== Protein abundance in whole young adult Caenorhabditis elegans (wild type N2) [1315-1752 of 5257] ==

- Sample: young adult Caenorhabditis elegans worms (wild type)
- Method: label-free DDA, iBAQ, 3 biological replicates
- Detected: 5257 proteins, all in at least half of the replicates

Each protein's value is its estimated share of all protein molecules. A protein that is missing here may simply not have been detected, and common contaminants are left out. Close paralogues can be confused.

Gene,Protein name,Amount (ppm)
xpo-1,Importin N-terminal domain-containing protein,80
mcm-7,DNA helicase,80
CELE_R102.2,DUF4440 domain-containing protein,80
drr-2,RRM domain-containing protein,80
CELE_T13F3.6,T20D4.11-like domain-containing protein,80
Q9N4A5,Hexokinase,80
srlf-1,SXP/RAL-2 family protein Ani s 5-like cation-binding domain-containing protein,79
CELE_W01F3.2,Uncharacterized protein,79
rpac-40,DNA-directed RNA polymerases I and III subunit RPAC1,79
ech-2,"Enoyl-CoA hydratase domain-containing protein 3, mitochondrial",79
gpx-2,Glutathione peroxidase 2,79
ifc-1,Intermediate filament protein ifc-1,79
metl-13,Methyltransferase domain-containing protein,79
sax-7,Neuroglian,79
snx-6,PX domain-containing protein,79
kcc-1,K+/Cl-Cotransporter,78
emc-1,ER membrane protein complex subunit 1,78
haf-9,ABC-type antigen peptide transporter,78
cpt-1,carnitine O-palmitoyltransferase,78
pho-1,Intestinal acid phosphatase,78
fat-7,Delta(9)-fatty-acid desaturase fat-7,78
sftb-1,Splicing factor 3B subunit 1 domain-containing protein,77
srlf-31,SXP/RAL-2 family protein Ani s 5-like cation-binding domain-containing protein,77
mif-2,MIF-like protein mif-2,77
cat-4,GTP cyclohydrolase 1,77
drp-1,Dynamin-1-like protein drp-1,77
penr-1,HMG box domain-containing protein,77
tmed-3,GOLD domain-containing protein,77
CELE_T16G1.7,CHK kinase-like domain-containing protein,77
CELE_Y94H6A.10,"Ulp1 protease family, C-terminal catalytic domain containing protein",77
snrp-200,U5 small nuclear ribonucleoprotein 200 kDa helicase,77
mrps-17,Small ribosomal subunit protein uS17m,77
Y48A6B.3,Putative H/ACA ribonucleoprotein complex subunit 2-like protein,77
ndub-5,"NADH dehydrogenase [ubiquinone] 1 beta subcomplex subunit 5, mitochondrial",76
CELE_T07C4.3,ANK_REP_REGION domain-containing protein,76
CELE_F40E10.5,DUF148 domain-containing protein,76
dlg-1,Disks large homolog 1,76
rml-3,"dTDP-4-dehydrorhamnose 3,5-epimerase",76
CELE_F42C5.9,PH domain-containing protein,76
air-1,Aurora kinase,76
sur-6,Serine/threonine-protein phosphatase 2A regulatory subunit sur-6,76
mrg-1,Mortality factor related protein 1,76
vha-10,Probable V-type proton ATPase subunit G,75
mrps-30,"Mitochondrial Ribosomal Protein, Small",75
cec-5,Chromo domain-containing protein,75
dhc-1,"Dynein heavy chain, cytoplasmic",75
xdh-1,xanthine dehydrogenase,75
tag-273,LIM zinc-binding domain-containing protein,75
fars-2,phenylalanine--tRNA ligase,75
tag-335,Mannose-1-phosphate guanylyltransferase catalytic subunit beta,75
asp-2,Peptidase A1 domain-containing protein,75
cbs-1,Cystathionine beta-synthase cbs-1,75
F36G3.2,Uncharacterized protein F36G3.2,75
rml-4,"dTDP-D-glucose 4,6-dehydratase",75
dnj-29,J domain-containing protein,75
adr-1,A-to-I RNA editing regulator adr-1,75
pfn-3,Profilin-3,75
gss-1,Glutathione synthetase,74
B0495.7,Putative endoplasmic reticulum metallopeptidase 1-A,74
csn-2,COP9 signalosome complex subunit 2,74
npp-19,Nucleoporin NUP35,74
Y105C5B.9,Phytanoyl-CoA dioxygenase domain-containing protein 1 homolog,74
CELE_Y38C1AA.7,DUF7087 domain-containing protein,74
ifd-1,Intermediate filament protein ifd-1,74
dhs-14,"DeHydrogenases, Short chain",74
mrps-22,"Mitochondrial Ribosomal Protein, Small",74
snx-1,PX domain-containing protein,74
gst-28,glutathione transferase,74
ttr-51,Transthyretin-like family protein,74
CELE_D2030.2,"ATP-dependent Clp protease ATP-binding subunit clpX-like, mitochondrial",73
npp-21,TPR_MLP1_2 domain-containing protein,73
eftu-2,Tr-type G domain-containing protein,73
CELE_D1022.4,Dienelactone hydrolase domain-containing protein,73
srdh-1,L-serine deaminase,73
CELE_F33D4.6,AECM cysteine-cradle domain-containing protein,73
nduo-1,NADH-ubiquinone oxidoreductase chain 1,73
Y92H12BL.1,Threonylcarbamoyladenosine tRNA methylthiotransferase,73
C01B10.3,Endonuclease/exonuclease/phosphatase family protein,72
F56F10.1,Putative serine protease F56F10.1,72
ubxn-3,UBX domain-containing protein 3,72
abts-1,Anion exchange protein,72
csn-4,COP9 signalosome complex subunit 4,72
CELE_Y71G12B.10,hydroxymethylglutaryl-CoA lyase,72
lys-1,Lysozyme-like protein 1,72
CELE_R186.3,ADP-ribosylation factor-related protein 1,72
nduo-5,NADH-ubiquinone oxidoreductase chain 5,72
CELE_F45D11.15,B30.2/SPRY domain-containing protein,72
tmem-120,Transmembrane protein 120 homolog,72
CELE_T10F2.2,Mitochondrial ornithine transporter 1,72
mppa-1,Mitochondrial-processing peptidase subunit alpha,72
F44E2.8,Uncharacterized protein F44E2.8,72
spp-10,Saposin B-type domain-containing protein,72
atgp-1,alpha-glucosidase,72
aipl-1,Anaphase-promoting complex subunit 4-like WD40 domain-containing protein,72
mrps-15,Small ribosomal subunit protein uS15m,71
CELE_W05F2.3,Transmembrane protein,71
aps-1,AP complex subunit sigma,71
ntl-9,CCR4-NOT transcription complex subunit 9,71
dnj-20,DnaJ homolog dnj-20,71
unc-32,V-type proton ATPase 116 kDa subunit a 1,71
CELE_F54F7.3,DUF19 domain-containing protein,71
sly-1,Sec1 family domain-containing protein 1,71
sdha-2,"Succinate dehydrogenase [ubiquinone] flavoprotein subunit, mitochondrial",71
CELE_W04C9.2,MICOS complex subunit MIC13,71
xpo-2,Exportin-2,70
R05D3.9/R05D3.10,Uncharacterized protein R05D3.9,70
C18A3.3,Probable rRNA-processing protein EBP2 homolog,70
sqst-1,ZZ-type domain-containing protein,70
B0416.5,Uncharacterized protein B0416.5,70
tbcb-1,Tubulin-specific chaperone B,70
odr-8,Ufm1-specific protease,70
ugt-46,Putative UDP-glucuronosyltransferase ugt-46,69
hsr-9,Protein hsr-9,69
unc-43,Calcium/calmodulin-dependent protein kinase type II,69
dhs-24,Retinol dehydrogenase 13,69
rmd-3,Regulator of microtubule dynamics protein 1,69
sams-4,Probable S-adenosylmethionine synthase 4,69
nova-1,K Homology domain-containing protein,69
ykt-6,YKT6 (Yeast v-SNARE) homolog,68
rad-8,"Reticulon-4-interacting protein 1, mitochondrial",68
hpo-34,ZM domain-containing protein,68
ent-2,Equilibrative nucleoside transporter 3,68
let-630,Small ribosomal subunit protein mS39,68
dhs-21,L-xylulose reductase,68
brp-1,Bypass of Response to Pheromone in yeast,68
mrps-10,Small ribosomal subunit protein uS10m,68
fard-1,Fatty acyl-CoA reductase,68
Y45F10C.4,UPF0375 protein Y45F10C.4,68
nhj-1,MRG domain-containing protein,68
asp-14,Peptidase A1 domain-containing protein,67
CELE_W09C5.1,Ribosome biogenesis protein NSA2 homolog,67
cuc-1,Copper transport protein ATOX1,67
ddx-15,Pre-mRNA-splicing factor ATP-dependent RNA helicase ddx-15,67
ugt-58,Putative UDP-glucuronosyltransferase ugt-58,67
txdc-17,Thioredoxin domain-containing protein 17,67
klc-2,Kinesin light chain,67
lis-1,Lissencephaly-1 homolog,67
ngp-1,Nucleolar GTP-binding protein 2,67
ubl-5,Ubiquitin-like protein 5,67
erp-44.2,Endoplasmic reticulum resident protein 44.2,67
dhrs-4,Dehydrogenase/reductase SDR family member 4,67
heh-1,Putative protein heh-1,67
cul-1,Cullin-1,67
rde-4,DRBM domain-containing protein,67
vem-1,Protein vem-1,66
ced-10,Ras-related protein ced-10,66
C39B5.5,Cystatin domain-containing protein,66
npp-13,Nuclear pore protein,66
nasp-1,Protein NASP homolog 1,66
moag-4,Modifier of protein aggregation 4,66
ckc-1,ethanolamine kinase,66
ugt-49,UDP-glucuronosyltransferase,65
zyg-9,Zygote defective protein 9,65
acs-17,long-chain-fatty-acid--CoA ligase,65
pph-4.1,Serine/threonine-protein phosphatase 4 catalytic subunit 1,65
ctg-1,Protein ctg-1,65
mrps-18C,Large ribosomal subunit protein uL3m,65
mrps-5,Small ribosomal subunit protein uS5m,65
C39D10.7,Chitin-binding type-2 domain-containing protein,65
CELE_Y56A3A.7,Homeobox protein cut-like,65
sqrd-1,"Sulfide:quinone oxidoreductase, mitochondrial",65
mop-25.1,MO25 (MOuse embryo scaffolding Protein) homolog,65
sftb-2,PSP proline-rich domain-containing protein,65
srp-6,Serine or cysteine protease inhibitor,65
unc-115,Actin-binding lim zn-finger protein limatin involved in axon guidance,65
csn-1,COP9 signalosome complex subunit 1,65
cdr-4,CaDmium Responsive,65
CELE_T02H6.11,Cytochrome b-c1 complex subunit 7,65
arl-1,ADP-ribosylation factor-like protein 1,65
psmd-9,Probable 26S proteasome non-ATPase regulatory subunit 9,65
CELE_F38A5.2,TraB domain-containing protein,65
mek-1,Dual specificity mitogen-activated protein kinase kinase mek-1,65
mcm-2,DNA helicase,64
dlat-2,2-oxoacid dehydrogenase acyltransferase catalytic domain-containing protein,64
fbxa-72,DUF38 domain-containing protein,64
npp-10,Nuclear pore complex protein Nup98-Nup96,64
ran-5,RanBD1 domain-containing protein,64
C11D2.4,Queuosine 5'-phosphate N-glycosylase/hydrolase,64
otub-1,Ubiquitin thioesterase otubain-like,64
mma-1,"Leucine-rich PPR motif-containing protein, mitochondrial",64
slc-25a21,Mitochondrial 2-oxodicarboxylate carrier,64
Y62E10A.11,Putative guanine nucleotide exchange factor MSS4 homolog,64
dbn-1,DreBriN 1/DreBriN-like (Where Drebrin is from Developmentally REgulated BRaIN protein) family homolog,64
pgl-3,Guanyl-specific ribonuclease pgl-3,63
C46C2.5,DUF19 domain-containing protein,63
aagr-4,Glycoside hydrolase family 31 N-terminal domain-containing protein,63
strl-1,Steroidogenic acute regulatory-like protein 1,63
C16C8.16,Ubiquitin-like domain-containing protein,63
pph-5,Serine/threonine-protein phosphatase 5,63
cup-2,Derlin-1,63
F13C5.5,Uncharacterized protein F13C5.5,63
gln-6,glutamine synthetase,63
dus-2,DRBM domain-containing protein,63
B0511.6,ATP-dependent RNA helicase,63
nuo-3,NADH dehydrogenase [ubiquinone] 1 alpha subcomplex subunit 6,63
CELE_F58B4.5,CHK kinase-like domain-containing protein,63
cpg-1,Chondroitin proteoglycan 1,63
npp-25,Transmembrane protein 33 homolog,63
nck-1,NCK (Non-Catalytic region of tyrosine Kinase) adaptor protein family,62
C08B6.8,Probable oligoribonuclease,62
acs-2,"Medium-chain acyl-CoA ligase ACSF2, mitochondrial",62
CELE_F38A1.8,SRP54-type proteins GTP-binding domain-containing protein,62
alp-1,PDZ and LIM domain protein Zasp,62
pat-3,Integrin beta pat-3,62
lonp-1,"Lon protease homolog, mitochondrial",62
teg-4,Splicing factor 3B subunit 3,62
T24H10.1,Putative transcription elongation factor S-II,62
mrps-35,Small ribosomal subunit protein mS35 mitochondrial conserved domain-containing protein,62
ubxn-6,UBX domain-containing protein 6,62
C14H10.3,Pyridoxal-dependent decarboxylase domain-containing protein 1,62
prp-8,Pre-mRNA-splicing factor 8 homolog,61
CELE_F01F1.15,DUF3456 domain-containing protein,61
CELE_Y57A10A.27,Armadillo repeat-containing protein 4,61
emc-3,ER membrane protein complex subunit 3,61
Y47D3A.21,Density-regulated protein homolog,61
hrpf-1,RRM domain-containing protein,61
emb-4,Intron-binding protein aquarius,61
csn-5,COP9 signalosome complex subunit 5,61
CELE_R13H4.2,Uncharacterized protein,61
glrx-5,"Glutaredoxin-related protein 5, mitochondrial",61
glod-4,Glyoxalase 1,61
ned-8,Ubiquitin-like protein NEDD8,61
fubl-1,K Homology domain-containing protein,61
dcn-1,Defective in cullin neddylation protein 1,60
unc-95,LIM domain-containing protein unc-95,60
C18E9.9,MARVEL domain-containing protein,60
ZK353.9,PITH domain-containing protein ZK353.9,60
fat-6,Delta(9)-fatty-acid desaturase fat-6,60
fdps-1,Farnesyl pyrophosphate synthase,60
czw-1,Centromere/kinetochore protein zw10 homolog,60
C01B4.6,Aldose 1-epimerase,60
nuo-6,NADH dehydrogenase [ubiquinone] 1 beta subcomplex subunit 4,60
mrps-28,"Mitochondrial Ribosomal Protein, Small",60
lpd-7,Pescadillo homolog,59
sem-5,Sex muscle abnormal protein 5,59
mcm-6,DNA replication licensing factor mcm-6,59
pges-2,Prostaglandin E synthase 2,59
C32E8.9,Ethylmalonyl-CoA decarboxylase,59
vps-29,Vacuolar protein sorting-associated protein 29,59
stam-1,Signal transducing adapter molecule 1,59
unc-18,Acetylcholine regulator unc-18,59
letm-1,Mitochondrial proton/calcium exchanger protein,59
npp-12,BIG2 domain-containing protein,59
znf-622,C2H2-type domain-containing protein,59
rbm-34,RRM domain-containing protein,59
spt-16,FACT complex subunit spt-16,59
CELE_H03A11.2,NLPC_P60 domain-containing protein,59
amph-1,Amphiphysin,59
CELE_F56D5.6,FK506-binding protein 5-like,59
nprt-1,Nicotinate phosphoribosyltransferase,59
bag-1,BAG family molecular chaperone regulator 1,59
mrpl-38,Large ribosomal subunit protein mL38,58
C14C10.5,Proteasome activator complex subunit 4,58
rnp-5,RRM domain-containing protein,58
CELE_F17A9.4,NADH:flavin oxidoreductase/NADH oxidase N-terminal domain-containing protein,58
ctsa-2,Carboxypeptidase,58
bpnt-1,"3'(2'),5'-bisphosphate nucleotidase 1",58
gpx-3,Glutathione peroxidase 3,58
Q5CCJ2,Putative rRNA methyltransferase,58
ndab-2,Acyl carrier protein,58
tax-6,Serine/threonine-protein phosphatase 2B catalytic subunit,58
alh-10,Aldehyde dehydrogenase domain-containing protein,58
C49H3.3,UPF0642 protein YBL028C,57
noah-2,PAN domain protein,57
unc-11,Phosphatidylinositol-binding clathrin assembly protein unc-11,57
sar-1,Small COPII coat GTPase SAR1,57
inx-12,Innexin-12,57
let-805,Fibronectin type-III domain-containing protein,57
vwa-8,VWFA domain-containing protein,57
C05C8.1,"ATP synthase subunit s, mitochondrial",57
CELE_F45F2.9,5'-deoxynucleotidase HDDC2,57
lin-33,Ras-associating domain-containing protein,57
CELE_F13C5.2,Bromo domain-containing protein,57
nol-16,Nucleolar protein 16,57
CELE_R53.5,Peroxiredoxin-like 2A,57
hrpc-1,RRM domain-containing protein,56
C47B2.9,RNA-binding S4 domain-containing protein,56
prg-1,Piwi-like protein,56
T13F2.2,Putative RNA polymerase II transcriptional coactivator,56
lys-4,LYSozyme,56
fubl-2,K Homology domain-containing protein,56
ndua-1,NADH dehydrogenase [ubiquinone] 1 alpha subcomplex subunit 1,56
gale-1,UDP-glucose 4-epimerase,56
CELE_D2092.4,Thioredoxin domain-containing protein,56
CELE_R12C12.5,Charged multivesicular body protein 4b,56
smg-2,Regulator of nonsense transcripts 1,56
bca-2,Carbonic anhydrase,56
mrps-9,Small ribosomal subunit protein uS9m,56
rskn-2,Putative ribosomal protein S6 kinase alpha-2,56
swsn-2.2,SWI/SNF chromatin-remodeling accessory subunit 2,56
mrps-11,Ribosomal protein S11,56
cah-5,Putative carbonic anhydrase 5,56
C29H12.2,Sugar phosphate transporter domain-containing protein,56
bicd-1,Protein bicaudal D homolog,56
pqn-53,Prion-like-(Q/N-rich)-domain-bearing protein,56
twk-18,TWiK family of potassium channels protein 18,56
clec-91,C-type lectin domain-containing protein 91,55
atg-4.1,Cysteine protease atg-4.1,55
R102.4,Uncharacterized protein R102.4,55
plk-1,Serine/threonine-protein kinase plk-1,55
kgb-1,GLH-binding kinase 1,55
gly-5,Polypeptide N-acetylgalactosaminyltransferase 5,55
ccar-1,SAP domain-containing ribonucleoprotein,55
ugt-47,Putative UDP-glucuronosyltransferase ugt-47,55
gcy-36,Soluble guanylate cyclase gcy-36,55
fln-2,Calponin-homology (CH) domain-containing protein,55
npp-1,Nucleoporin Nup54 alpha-helical domain-containing protein,55
CELE_F46C5.9,WD_REPEATS_REGION domain-containing protein,55
sdz-24,OB domain-containing protein,55
guk-1,guanylate kinase,55
CELE_F21H7.5,Major sperm protein,55
C17C3.1,Palmitoyl-CoA hydrolase,55
nxf-1,Nuclear RNA export factor 1,55
gstk-1,Glutathione S-transferase kappa 1,55
C38C10.2,Uncharacterized transporter slc-17.2,55
haf-4,ABC-type antigen peptide transporter,55
ndx-4,Bis(5'-nucleosyl)-tetraphosphatase [asymmetrical],55
CELE_F20D6.11,Rieske domain-containing protein,55
ubc-7,Probable ubiquitin-conjugating enzyme E2 7,54
T28D9.1,Uncharacterized protein T28D9.1,54
inx-15,Innexin,54
glf-1,Amine oxidase domain-containing protein,54
dap-3,Small ribosomal subunit protein mS29,54
eelo-2,Peptidase M3A/M3B catalytic domain-containing protein,54
cdd-1,Cytidine deaminase,54
dohh-1,Deoxyhypusine hydroxylase,54
Y51H4A.7,Probable urocanate hydratase,54
mca-2,Calcium-transporting ATPase,54
K12H4.3,Ribosome biogenesis protein BRX1 homolog,54
dnj-7,J domain-containing protein,54
mtr-4,mRNA transport homolog 4,54
dhs-19,"DeHydrogenases, Short chain",54
C35D10.1,ER membrane protein complex subunit 7 homolog,54
CELE_T07D3.9,HotDog ACOT-type domain-containing protein,53
dhs-12,NAD(P)-binding protein,53
ndub-2,"Probable NADH dehydrogenase [ubiquinone] 1 beta subcomplex subunit 2, mitochondrial",53
CELE_R04B5.5,Sorbitol dehydrogenase,53
glh-4,ATP-dependent RNA helicase glh-4,53
CELE_F57H12.6,DUF148 domain-containing protein,53
vps-35,Vacuolar protein sorting-associated protein 35,53
C45G9.5,Uncharacterized protein C45G9.5,53
fkb-3,Peptidyl-prolyl cis-trans isomerase,53
myo-5,MYOsin heavy chain structural genes,53
ubxn-4,UBX domain-containing protein 4,53
csn-6,COP9 signalosome complex subunit 6,53
vps-20,Charged multivesicular body protein 6,53
pcyt-2.1,ethanolamine-phosphate cytidylyltransferase,53
bud-31,Protein BUD31 homolog,52
rde-12,DEAD-box ATP-dependent RNA helicase rde-12,52
vab-10,Spectrin beta chain,52
dct-11,"DAF-16/FOXO Controlled, germline Tumor affecting",52
zwl-1,Protein zwilch homolog,52
snr-1,Small nuclear ribonucleoprotein Sm D3,52
hcf-1,Host cell factor homolog hcf-1,52
B0001.4,Probable uridine-cytidine kinase,52
ndub-11,"NADH dehydrogenase [ubiquinone] 1 beta subcomplex subunit 11, mitochondrial",52
F59B2.3,N-acetylglucosamine-6-phosphate deacetylase,52
wdr-12,Ribosome biogenesis protein WDR12 homolog,52
dab-1,PID domain-containing protein,52
mlc-4,Myosin regulatory light chain,52
cyn-13,Peptidyl-prolyl cis-trans isomerase E,52
ufbp-1,DDRGK domain-containing protein 1,52
ran-2,Ran GTPase-activating protein 2,51
ZK1098.4,Translation initiation factor eIF2B subunit alpha,51
eel-1,HECT-type E3 ubiquitin transferase,51
faah-4,Monoglyceride lipase faah-4,51
dnj-11,DnaJ homolog subfamily C member 2,51
CELE_H04M03.3,"DeHydrogenases, Short chain",51
uaf-2,Splicing factor U2AF 35 kDa subunit,51
mrpl-12,"Mitochondrial Ribosomal Protein, Large",51
ZC262.2,Uncharacterized protein ZC262.2,51
ctsa-3.1,Serine carboxypeptidase ctsa-3.1,51
wago-4,Argonaute protein wago-4,51
deps-1,P-granule-associated protein deps-1,51
CELE_Y18D10A.11,Dynein regulatory complex subunit 4,51
ctg-2,CRAL-TRIO domain-containing protein,51
ras-2,GTP binding protein,51
ger-1,GDP-L-fucose synthase,51
asp-5,Peptidase A1 domain-containing protein,51
aak-2,5'-AMP-activated protein kinase catalytic subunit alpha-2,51
C47B2.2,Phosphoribosyltransferase domain-containing protein,51
srp-2,Serpin domain-containing protein,50
Y39B6A.33,Ribosome biogenesis protein NOP53,50
mrpl-1,"39S ribosomal protein L1, mitochondrial",50
CELE_F41G3.6,DUF2013 domain-containing protein,50
mrps-27,Ig-like domain-containing protein,50
ddi-1,Protein DDI1 homolog 1,50
bigr-1,HAD family phosphatase,50
ctsa-1.2,Serine carboxypeptidase ctsa-1.2,50
Y45G12B.3,"L-2-hydroxyglutarate dehydrogenase, mitochondrial",50
rpb-2,DNA-directed RNA polymerase II subunit RPB2,50
CELE_Y14H12B.1,DUF659 domain-containing protein,50
cka-1,Choline/ethanolamine kinase,50
gcs-1,Glutamate--cysteine ligase,50
smc-3,Structural maintenance of chromosomes protein 3,50
clec-1,C-type lectin domain-containing protein,50
acox-1.2,Acyl-coenzyme A oxidase acox-1.2,50
swsn-4,SWI/SNF chromatin remodeling complex core catalytic subunit swsn-4,50
agl-1,Glycogen debranching enzyme,50
Y73F4A.1,DOMON domain-containing protein Y73F4A.1,50
ptpn-22,Protein-tyrosine-phosphatase,50
ddx-19,RNA helicase,49
selt-1.1,Thioredoxin reductase-like selenoprotein T homolog selt-1.1,49
odr-4,Odorant response abnormal protein 4,49
acl-1,Putative 1-acyl-sn-glycerol-3-phosphate acyltransferase acl-1,49
pid-3,Protein pid-3,49
atg-18,Autophagy-related protein 18,49
anp-1,Aminopeptidase,49
cht-1,Probable endochitinase,49
CELE_Y37E11AM.3,3-dehydrosphinganine reductase,49
nduv-2,"Probable NADH dehydrogenase [ubiquinone] flavoprotein 2, mitochondrial",49
fnta-1,Protein farnesyltransferase/geranylgeranyltransferase type-1 subunit alpha,49
lmtr-2,Ragulator complex protein LAMTOR2 homolog,49
CELE_Y54E10A.6,B3/B4 tRNA-binding domain-containing protein,49
CELE_Y32F6A.5,Retinoid-inducible serine carboxypeptidase,49
fbxa-65,F-box domain-containing protein,49
col-178,Nematode cuticle collagen N-terminal domain-containing protein,49
sod-2,"Superoxide dismutase [Mn] 1, mitochondrial",49
tag-267,Major sperm protein,49
CELE_E02D9.1,K Homology domain-containing protein,49
pwp-1,WD_REPEATS_REGION domain-containing protein,49
CELE_Y71F9AL.12,Increased recombination centers protein 6,49
nrf-5,Nose resistant to fluoxetine protein 5,49
timp-1,NTR domain-containing protein,48
CELE_H14E04.2,Winged helix-turn-helix domain-containing protein,48
prp-21,Pre-RNA processing 21,48
F53E10.6,RRP15-like protein,48
ntl-3,Not3 domain-containing protein,48
rsp-8,RRM domain-containing protein,48
mrpl-45,Large ribosomal subunit protein mL45,48
cle-1,CLE-1C protein,48
unc-89,Muscle M-line assembly protein unc-89,48
pno-1,RNA-binding protein pno-1,48
unc-45,UNC-45,48
cdc-5l,Cell division cycle 5-like protein,48
npp-23,WD_REPEATS_REGION domain-containing protein,48
plrg-1,Pleiotropic regulator 1,48
rbm-39,RRM domain-containing protein,48